**Protein composition of horse right atrial myocardium from control animals (rows 1–247 of 2975)**

Myocardial biopsies were taken from the right atrium of horses without atrial fibrillation, which served as controls in a study of spontaneous atrial fibrillation in horses. Horses are among the few mammals that develop this arrhythmia naturally, so their atria are used as a model for the human disease. Proteins were measured by label-free data-independent mass spectrometry.

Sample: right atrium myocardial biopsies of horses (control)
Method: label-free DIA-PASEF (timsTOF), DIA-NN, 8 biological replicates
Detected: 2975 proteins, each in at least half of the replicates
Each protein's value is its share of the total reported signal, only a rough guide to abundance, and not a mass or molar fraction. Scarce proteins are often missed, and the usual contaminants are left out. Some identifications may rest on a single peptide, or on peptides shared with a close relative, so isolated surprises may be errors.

rank	symbol	protein_name	abundance (%)	found_in
1	HBB	Hemoglobin subunit beta	3.4	8/8
2	CKM	creatine kinase	3.2	8/8
3	MB	Myoglobin	3.1	8/8
4	HBA	Hemoglobin subunit alpha	2.8	8/8
5	ALB	Albumin	2.1	8/8
6	CRYAB	Crystallin alpha B	1.8	8/8
7	CS	Citrate synthase	1.5	8/8
8	MYL4	Isoform of A0A9L0S8W3, Myosin light chain 4	1.4	8/8
9	MDH1	Malate dehydrogenase 1	1.4	8/8
10	TF	Serotransferrin	1.3	8/8
11	IGHM	Isoform of A0A3Q2H908, Immunoglobulin heavy constant mu	1.3	8/8
12	ATP5F1A	ATP synthase subunit alpha	1.3	8/8
13	MDH2	Malate dehydrogenase	1.2	8/8
14	GAPDH	Isoform of F6YV40, Glyceraldehyde-3-phosphate dehydrogenase	1.2	8/8
15	ATP5F1B	ATP synthase F1 subunit beta	1.1	8/8
16	HBA2	Hemoglobin, alpha 2	1.1	8/8
17	PGAM2	Isoform of A0A9L0TKB5, Phosphoglycerate mutase 2	0.95	8/8
18	A0A9L0TM00	Ig-like domain-containing protein	0.95	8/8
19	GOT2	Aspartate aminotransferase, mitochondrial	0.85	8/8
20	TPI1	Triosephosphate isomerase	0.85	8/8
21	IDH2	Isocitrate dehydrogenase	0.83	8/8
22	ENO3	Isoform of F7C959, Enolase 3	0.81	8/8
23	PGK1	Isoform of A0A9L0R7R8, Phosphoglycerate kinase 1	0.78	8/8
24	ALDOA	Isoform of A0A3Q2L254, Fructose-bisphosphate aldolase	0.75	8/8
25	ACO2	Isoform of A0A9L0RDF4, Aconitate hydratase, mitochondrial	0.72	8/8
26	CYCS	Cytochrome c	0.69	8/8
27	A1BG	Alpha-1-B glycoprotein	0.69	8/8
28	PYGB	Alpha-1,4 glucan phosphorylase	0.69	8/8
29	PRDX2	Peroxiredoxin 2	0.63	8/8
30	SUCLG1	Isoform of A0A9L0SYT1, Succinate--CoA ligase	0.6	8/8
31	LDHB	L-lactate dehydrogenase	0.6	8/8
32	CKMT2	Isoform of F6X8T2, creatine kinase	0.58	8/8
33	PRDX6	Peroxiredoxin-6	0.53	8/8
34	ACAA2	Acetyl-CoA acyltransferase 2	0.52	8/8
35	SOD2	Isoform of A0A9L0S7T2, Superoxide dismutase	0.5	8/8
36	DPYSL2	Dihydropyrimidinase like 2	0.47	8/8
37	APOA1	Apolipoprotein A1	0.45	8/8
38	A0A9L0R9S5	Ig-like domain-containing protein	0.42	8/8
39	PFKM	ATP-dependent 6-phosphofructokinase, muscle type	0.41	8/8
40	LOC100050685	Carboxylic ester hydrolase	0.41	8/8
41	GOT1	Aspartate aminotransferase, cytoplasmic	0.41	8/8
42	FH	Fumarate hydratase	0.38	8/8
43	TUBB4B	Tubulin beta chain	0.38	8/8
44	DLD	Isoform of F6U3F1, Dihydrolipoamide dehydrogenase	0.37	8/8
45	HSPB1	Heat shock protein family B (small) member 1	0.37	8/8
46	SPI2	Alpha-1-antitrypsin	0.35	8/8
47	LOC100058290	glutathione transferase	0.34	8/8
48	COX4I1	Cytochrome c oxidase subunit 4	0.33	8/8
49	DDT	Isoform of A0A9L0T8N9, D-dopachrome decarboxylase	0.32	8/8
50	HSPE1	10 kDa heat shock protein, mitochondrial	0.31	8/8
51	GLO1	Isoform of A0A9L0SIU8, Glyoxalase I	0.3	8/8
52	PPIA	Peptidyl-prolyl cis-trans isomerase	0.29	8/8
53	ANXA6	Annexin	0.29	8/8
54	HSPB2	Heat shock protein family B (small) member 2	0.28	8/8
55	AHNAK	AHNAK nucleoprotein	0.27	8/8
56	PEBP1	Isoform of A0A9L0SYJ1, Phosphatidylethanolamine binding protein 1	0.26	8/8
57	SOD1	Superoxide dismutase [Cu-Zn]	0.25	8/8
58	ECHS1	Isoform of A0A9L0TSX4, Enoyl-CoA hydratase, short chain 1	0.25	8/8
59	DLST	Dihydrolipoyllysine-residue succinyltransferase component of 2-oxoglutarate dehydrogenase complex, mitochondrial	0.25	8/8
60	SLC25A4	Solute carrier family 25 member 4	0.24	8/8
61	GPI	Glucose-6-phosphate isomerase	0.23	8/8
62	ESD	Isoform of F6XS05, Esterase D	0.23	8/8
63	NIPSNAP2	Isoform of F6SCB6, Nipsnap homolog 2	0.23	8/8
64	LGALS1	Isoform of A0A9L0R105, Galectin 1	0.23	8/8
65	ENO1	Isoform of A0A3Q2IEM4, phosphopyruvate hydratase	0.23	8/8
66	MYL3	Isoform of A0A9L0TG32, Myosin light chain 3	0.23	8/8
67	PKM	Isoform of A0A3Q2I196, Pyruvate kinase	0.22	8/8
68	TUBA4A	Isoform of A0A9L0TMJ7, Tubulin alpha chain	0.21	8/8
69	SERPINC1	Isoform of A0A9L0S3J2, Serpin family C member 1	0.21	8/8
70	MYBPC3	Myosin binding protein C3	0.21	8/8
71	SDHA	Isoform of A0A3Q2LMT8, Succinate dehydrogenase complex flavoprotein subunit A	0.21	8/8
72	LOC100067869	Isoform of F6XWM5, Peptidase S1 domain-containing protein	0.21	8/8
73	CP	Ceruloplasmin	0.21	8/8
74	MYL7	Myosin light chain 7	0.21	8/8
75	HSPA8	Heat shock cognate 71 kDa protein	0.21	8/8
76	LDHA	Isoform of A0A9L0S7B8, L-lactate dehydrogenase	0.2	8/8
77	A2M	Alpha-2-macroglobulin	0.2	8/8
78	PRDX3	Isoform of F6Z7J2, Peroxiredoxin 3	0.19	8/8
79	CKB	Creatine kinase B	0.19	8/8
80	LOC111767815	Cytochrome b-c1 complex subunit 8	0.19	8/8
81	ETFB	Isoform of A0A9L0R4M4, Electron transfer flavoprotein subunit beta	0.19	8/8
82	GSTA1	Glutathione S-transferase alpha 1	0.19	8/8
83	AGL	Glycogen debranching enzyme	0.18	8/8
84	CYC1	Cytochrome c1	0.18	8/8
85	LOC100060997	Nipsnap homolog 3B	0.18	8/8
86	ALDOC	Fructose-bisphosphate aldolase	0.18	8/8
87	AKR1B1	Isoform of A0A3Q2HCD2, Aldo-keto reductase family 1 member B	0.18	8/8
88	HSPB6	Heat shock protein family B (small) member 6	0.17	8/8
89	IDH3A	Isoform of A0A9L0SWI4, Isocitrate dehydrogenase (NAD(+)) 3 catalytic subunit alpha	0.17	8/8
90	MYOM1	Isoform of A0A9L0SLX0, Myomesin 1	0.17	8/8
91	OGDH	Isoform of F6WSE2, Oxoglutarate dehydrogenase	0.17	8/8
92	SGCG	Isoform of F6WMD3, Sarcoglycan gamma	0.17	7/8
93	SELENBP1	Methanethiol oxidase	0.16	8/8
94	ACADM	Isoform of A0A3Q2HVF7, Medium-chain specific acyl-CoA dehydrogenase, mitochondrial	0.16	8/8
95	HRG	Histidine rich glycoprotein	0.16	8/8
96	PARK7	Isoform of A0A9L0SBB9, protein deglycase	0.16	8/8
97	PRDX1	Peroxiredoxin-1	0.16	8/8
98	IDH3G	Isocitrate dehydrogenase	0.16	8/8
99	ATP5IF1	ATP synthase F1 subunit epsilon	0.16	8/8
100	SUCLG2	Isoform of A0A9L0T0C5, Succinate-CoA ligase GDP-forming subunit beta	0.16	8/8
101	ACTG2	Actin gamma 2, smooth muscle	0.16	8/8
102	IDH3B	Isoform of A0A5F5PVE6, Isocitrate dehydrogenase	0.16	8/8
103	ACTB	Actin, cytoplasmic 1	0.16	8/8
104	CAT	Catalase	0.15	8/8
105	HSPD1	Heat shock protein family D (Hsp60) member 1	0.15	8/8
106	DBI	Diazepam binding inhibitor, acyl-CoA binding protein	0.15	8/8
107	SDHB	Isoform of A0A9L0SBP9, Succinate dehydrogenase [ubiquinone] iron-sulfur subunit, mitochondrial	0.15	8/8
108	GLUD1	Uncharacterized protein	0.15	8/8
109	HSPA1A	Isoform of A0A3Q2H231, Heat shock 70kDa protein 1A	0.15	8/8
110	PDHA1	Pyruvate dehydrogenase E1 component subunit alpha	0.15	8/8
111	UQCRFS1	Cytochrome b-c1 complex subunit Rieske, mitochondrial	0.15	8/8
112	COX7A1	Isoform of F7AKP1, Cytochrome c oxidase subunit 7A1	0.15	8/8
113	A0A3Q2H705	Isoform of A0A3Q2LJM7, Ig-like domain-containing protein	0.15	8/8
114	TPM4	Tropomyosin alpha-4 chain	0.15	8/8
115	ATP5F1C	ATP synthase subunit gamma	0.15	8/8
116	COX5A	Isoform of A0A5F5Q0G4, Cytochrome c oxidase subunit 5A, mitochondrial	0.14	8/8
117	GNAI2	Isoform of A0A9L0TJ76, G protein subunit alpha i2	0.14	8/8
118	ALDH1A1	Aldehyde dehydrogenase 1A1	0.14	8/8
119	TTC38	Isoform of A0A9L0TIW2, Tetratricopeptide repeat domain 38	0.13	8/8
120	ATP5PB	Isoform of A0A9L0TAR1, ATP synthase peripheral stalk-membrane subunit b	0.13	8/8
121	ALDH2	Aldehyde dehydrogenase, mitochondrial	0.13	8/8
122	HPX	Hemopexin	0.13	8/8
123	COQ9	Coenzyme Q9	0.13	8/8
124	MYOM2	Isoform of F7AS17, Myomesin 2	0.13	8/8
125	ACAT1	Acetyl-CoA acetyltransferase 1	0.13	8/8
126	TTR	Transthyretin	0.13	8/8
127	CSRP3	Cysteine and glycine rich protein 3	0.13	8/8
128	SUCLA2	Isoform of A0A9L0S3T8, Succinate-CoA ligase ADP-forming subunit beta	0.13	8/8
129	IDE	Isoform of A0A9L0RR82, Insulin degrading enzyme	0.13	8/8
130	ADIPOQ	Adiponectin, C1Q and collagen domain containing	0.13	8/8
131	CDC42	Isoform of A0A9L0SM89, Cell division cycle 42	0.13	8/8
132	ALDH6A1	Aldehyde dehydrogenase 6 family member A1	0.12	8/8
133	ACTA1	Actin alpha 1, skeletal muscle	0.12	8/8
134	NDUFA4	NDUFA4 mitochondrial complex associated	0.12	8/8
135	CRYZ	Crystallin zeta	0.12	8/8
136	CRAT	Isoform of A0A9L0RUL7, Carnitine O-acetyltransferase	0.12	8/8
137	VDAC1	Isoform of A0A9L0RQ54, Voltage dependent anion channel 1	0.12	8/8
138	GSN	Gelsolin	0.12	8/8
139	ACADVL	Acyl-CoA dehydrogenase very long chain	0.12	8/8
140	HSP90AA1	Heat shock protein HSP 90-alpha	0.12	8/8
141	CALM1	Isoform of A0A9L0T6M4, Calmodulin 2	0.12	8/8
142	LOC100058329	Glutathione S-transferase	0.12	8/8
143	FHL1	Isoform of A0A9L0R1E1, Four and a half LIM domains 1	0.12	8/8
144	PRDX5	Peroxiredoxin 5	0.12	8/8
145	SMC1A	Structural maintenance of chromosomes protein	0.11	8/8
146	P38029	Alpha-1-antiproteinase 2	0.11	8/8
147	DPYSL3	Dihydropyrimidinase like 3	0.11	8/8
148	HSPA6	Heat shock protein family A (Hsp70) member 6	0.11	7/8
149	PGM1	Isoform of F6X8Q2, Phosphoglucomutase 1	0.11	8/8
150	ANXA2	Isoform of A0A9L0RJG1, Annexin	0.11	8/8
151	COX5B	Cytochrome c oxidase subunit 5B	0.11	8/8
152	WARS1	Tryptophanyl-tRNA synthetase 1	0.11	8/8
153	AHSG	Alpha-2-HS-glycoprotein	0.11	8/8
154	PGAM1	Isoform of F7DQS6, Phosphoglycerate mutase 1	0.11	8/8
155	PCNT	Isoform of A0A3Q2GS23, Pericentrin	0.11	8/8
156	SRL	Sarcalumenin	0.11	8/8
157	FKBP1A	Isoform of F6RAT7, peptidylprolyl isomerase	0.11	8/8
158	ETFA	Isoform of A0A5F5PT04, Electron transfer flavoprotein subunit alpha	0.1	8/8
159	GBE1	1,4-alpha-glucan-branching enzyme	0.1	8/8
160	FGA	Fibrinogen alpha chain	0.1	8/8
161	FLNC	Isoform of A0A3Q2HZB0, Filamin C	0.1	8/8
162	TALDO1	Transaldolase	0.099	8/8
163	HIBCH	Isoform of F7CEN7, 3-hydroxyisobutyryl-CoA hydrolase	0.099	8/8
164	LOC100059533	Glutathione S-transferase	0.099	8/8
165	VPS29	Isoform of F6RYX0, Vacuolar protein sorting-associated protein 29	0.099	8/8
166	FGG	Fibrinogen gamma chain	0.099	8/8
167	CFL1	Cofilin 1	0.098	8/8
168	ATP2A2	Isoform of Q257U4, Calcium-transporting ATPase	0.097	8/8
169	LAP3	Isoform of F7A676, Cytosol aminopeptidase	0.097	8/8
170	ADH5	Alcohol dehydrogenase class-3	0.097	8/8
171	HSPA2	Heat shock protein family A (Hsp70) member 2	0.097	8/8
172	EEF2	Isoform of A0A3Q2IB08, Eukaryotic translation elongation factor 2	0.097	8/8
173	LOC100050835	Cystatin domain-containing protein	0.096	8/8
174	NME2	Isoform of A0A9L0SKQ6, Nucleoside diphosphate kinase	0.096	8/8
175	FMN1	Formin 1	0.095	8/8
176	LOC100072592	Isoform of A0A9L0SGN6, Purine nucleoside phosphorylase	0.094	8/8
177	PDHB	Isoform of A0A9L0THY9, Pyruvate dehydrogenase E1 component subunit beta	0.093	8/8
178	ACADS	Acyl-CoA dehydrogenase short chain	0.093	8/8
179	CRIP2	Isoform of A0A9L0SV04, Cysteine rich protein 2	0.093	8/8
180	CA3	Carbonic anhydrase 3	0.093	8/8
181	PGFS	Aldo-keto reductase family 1 member C23-like protein	0.093	8/8
182	IARS2	isoleucine--tRNA ligase	0.092	8/8
183	NPEPPS	Aminopeptidase	0.092	8/8
184	UQCRB	Cytochrome b-c1 complex subunit 7	0.089	8/8
185	YWHAE	Tyrosine 3-monooxygenase/tryptophan 5-monooxygenase activation protein epsilon	0.089	8/8
186	TXN	Thioredoxin	0.088	8/8
187	ZNF473	Zinc finger protein 473	0.088	7/8
188	FTH1	Ferritin heavy chain	0.087	8/8
189	EEF1A2	Isoform of A0A9L0TMR8, Elongation factor 1-alpha	0.087	8/8
190	A0A9L0SKS8	ATP synthase F(0) complex subunit g, mitochondrial	0.087	8/8
191	FAHD1	Fumarylacetoacetate hydrolase domain containing 1	0.087	8/8
192	NDUFS2	Isoform of A0A9L0SFL8, NADH dehydrogenase [ubiquinone] iron-sulfur protein 2, mitochondrial	0.086	8/8
193	SLC25A3	Isoform of F7D0U2, Solute carrier family 25 member 3	0.086	8/8
194	ATIC	Isoform of F7C555, 5-aminoimidazole-4-carboxamide ribonucleotide formyltransferase/IMP cyclohydrolase	0.085	8/8
195	PYGM	Alpha-1,4 glucan phosphorylase	0.085	8/8
196	EEF1A1	Elongation factor 1-alpha 1	0.085	8/8
197	MT-ATP8	ATP synthase F(0) complex subunit 8	0.085	8/8
198	DNPEP	Isoform of F6WT76, Aspartyl aminopeptidase	0.085	8/8
199	OXCT1	3-oxoacid CoA-transferase	0.084	8/8
200	FABP3	Isoform of F6Q6W4, Fatty acid binding protein 3	0.084	8/8
201	TPM1	Tropomyosin 1	0.083	8/8
202	PPA2	Isoform of A0A3Q2I8U5, inorganic diphosphatase	0.083	8/8
203	LDB3	LIM domain binding 3	0.083	8/8
204	A0A3Q2HMJ3	Isoform of A0A3Q2I744, Ig-like domain-containing protein	0.083	8/8
205	F2	Prothrombin	0.082	8/8
206	DECR1	2,4-dienoyl-CoA reductase 1	0.078	8/8
207	PRELP	Proline and arginine rich end leucine rich repeat protein	0.078	8/8
208	P4HB	Isoform of A0A9L0RNA6, Protein disulfide-isomerase	0.078	8/8
209	NNT	Isoform of A0A3Q2HMT7, Nicotinamide nucleotide transhydrogenase	0.077	8/8
210	ALDH7A1	Aldehyde dehydrogenase 7 family member A1	0.077	8/8
211	LTBP1	Isoform of F6W6E8, Latent transforming growth factor beta binding protein 1	0.077	8/8
212	ACSS1	Acetyl-coenzyme A synthetase	0.076	8/8
213	UQCRC2	Isoform of F6QA35, Ubiquinol-cytochrome c reductase core protein 2	0.076	8/8
214	FABP4	Fatty acid binding protein 4	0.076	8/8
215	HIBADH	Isoform of F6XXT9, 3-hydroxyisobutyrate dehydrogenase	0.076	8/8
216	UGP2	Isoform of A0A9L0SRU3, UTP--glucose-1-phosphate uridylyltransferase	0.075	8/8
217	PFKP	Isoform of A0A5F5PZA2, 6-phosphofructokinase	0.075	8/8
218	LOC100059285	Tubulin alpha chain	0.075	8/8
219	CA2	Isoform of F6YS25, Carbonic anhydrase	0.074	8/8
220	GDI1	Isoform of F6PWL9, Rab GDP dissociation inhibitor	0.073	8/8
221	TNNI3	Troponin I, cardiac muscle	0.073	8/8
222	RAN	Isoform of A0A3Q2HC57, GTP-binding nuclear protein Ran	0.073	8/8
223	ATP5F1E	Uncharacterized protein	0.072	8/8
224	A0A5F5PSP3	Isoform of A0A9L0SDG9, Ig-like domain-containing protein	0.072	8/8
225	LUM	Lumican	0.071	8/8
226	MAMDC4	Isoform of F6S9L8, 14 kDa phosphohistidine phosphatase	0.071	8/8
227	THY1	Thy-1 cell surface antigen	0.071	8/8
228	NDUFS1	NADH:ubiquinone oxidoreductase core subunit S1	0.071	8/8
229	HSPA5	78 kDa glucose-regulated protein	0.071	8/8
230	S100A8	Uncharacterized protein	0.07	8/8
231	S100A11	Protein S100	0.07	8/8
232	HINT1	Isoform of F6VIV2, Histidine triad nucleotide binding protein 1	0.07	8/8
233	C3	Complement C3	0.069	8/8
234	AMBP	Protein AMBP	0.069	8/8
235	FBN1	Fibrillin 1	0.069	8/8
236	AK2	Isoform of F6XJN4, Adenylate kinase 2	0.068	8/8
237	HADHB	Isoform of A0A9L0RW11, Hydroxyacyl-CoA dehydrogenase trifunctional multienzyme complex subunit beta	0.068	8/8
238	ACOT13	Acyl-CoA thioesterase 13	0.068	8/8
239	GC	Vitamin D-binding protein	0.068	8/8
240	SORD	Isoform of A0A9L0SY64, Sorbitol dehydrogenase	0.068	8/8
241	A0A9L0R3Z9	ATP synthase peripheral stalk subunit F6, mitochondrial	0.068	8/8
242	CAVIN1	Caveolae associated protein 1	0.067	8/8
243	SIRT5	Isoform of A0A9L0T6A9, Sirtuin 5	0.067	8/8
244	FHL2	Four and a half LIM domains 2	0.067	8/8
245	GSTM3	Glutathione S-transferase mu 3	0.066	8/8
246	AOX1	aldehyde oxidase	0.066	8/8
247	STXBP1	Isoform of A0A9L0RHU7, Syntaxin binding protein 1	0.066	8/8

Blood proteins such as haemoglobin, albumin, serotransferrin and immunoglobulin mu rank near the top because the biopsies contain blood. Apart from these, the list is led by cardiac energy metabolism proteins such as muscle creatine kinase, myoglobin, citrate synthase and ATP synthase, and by the atrial myosin light chain MYL4.